# Programmed cell death 6-interacting protein (I79_004454), Cricetulus griseus

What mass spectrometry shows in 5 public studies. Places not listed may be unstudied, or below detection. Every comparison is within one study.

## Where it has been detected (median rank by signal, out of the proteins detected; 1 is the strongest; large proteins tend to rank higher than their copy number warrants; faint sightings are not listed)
CHO-K1 cells: no. 170 of 4400 (3 studies, 91 to 600)
V79 cells: no. 370 of 2200 (1 study)
CHO-K1GS cells: no. 600 of 4700 (1 study)

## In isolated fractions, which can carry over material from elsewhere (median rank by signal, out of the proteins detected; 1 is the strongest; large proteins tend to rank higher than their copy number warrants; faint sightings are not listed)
CHO cells, subcellular fractions pooled: no. 380 of 4600 (1 study)